COUMARIN SYNTHASE (At1g28680), Arabidopsis thaliana [AT1G28680]

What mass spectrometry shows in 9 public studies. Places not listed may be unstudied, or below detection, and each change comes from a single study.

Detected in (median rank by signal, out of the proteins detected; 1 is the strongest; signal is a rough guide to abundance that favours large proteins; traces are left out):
- root — no. 1200 of 7600 (3 studies, 1100 to 2900)
- seedling — no. 2900 of 5400 (5 studies, 1600 to 3300)
- shoot — no. 3100 of 6100 (2 studies, 2300 to 4000)

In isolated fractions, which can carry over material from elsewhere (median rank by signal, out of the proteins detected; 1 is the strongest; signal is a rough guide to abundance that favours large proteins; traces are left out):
- hypocotyl, cytosol — no. 600 of 2900 (1 study)

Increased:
- nitrogen starvation vs control with nitrogen [Arabidopsis thaliana Col-0 plants]: 4.8x (n=4)
- nitrogen starvation vs control with nitrogen, in atg5 knockout [Arabidopsis thaliana plants]: 3.6x (n=4)
- nitrogen starvation vs control with nitrogen, in atg7 knockout [Arabidopsis thaliana plants]: 3.7x (n=4)
- nitrogen starvation vs control with nitrogen, in atg8 nine-gene mutant [Arabidopsis thaliana plants]: 3.5x (n=4)